DOT5 (Thioredoxin peroxidase) in Candida albicans [Q5A7P9]

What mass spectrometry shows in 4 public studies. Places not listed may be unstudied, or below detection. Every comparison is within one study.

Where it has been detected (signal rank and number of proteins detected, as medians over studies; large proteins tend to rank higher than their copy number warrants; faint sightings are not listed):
• cultured cells	no. 1400 of 3600 (3 studies, 1100 to 1900)
• bone marrow-derived macrophages (Mus musculus with Candida albicans)	no. 3100 of 9300 (1 study)

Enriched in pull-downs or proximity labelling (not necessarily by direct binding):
• HA-Gid4 pull-down vs control strain, before copper stress — anti-HA pull-downs from Candida albicans cells — 2.5-fold (n=3)